## Oryza sativa Os04g0379900 – Stearoyl-[acyl-carrier-protein] 9-desaturase 5, chloroplastic

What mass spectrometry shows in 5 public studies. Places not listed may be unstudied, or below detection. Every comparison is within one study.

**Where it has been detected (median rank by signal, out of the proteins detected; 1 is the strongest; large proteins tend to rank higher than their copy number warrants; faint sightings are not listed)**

* anther	no. 850 of 1700 (1 study)
* seed	no. 2500 of 6000 (1 study)
* shoot	no. 2600 of 4300 (1 study)
* shoot (Oryza sativa with Rhizoctonia solani)	no. 3000 of 4300 (1 study)
* leaf	no. 3900 of 7500 (3 studies, 3300 to 5000)

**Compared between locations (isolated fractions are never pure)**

* Oryza sativa | seed vs leaf | 2.5× higher (n=3)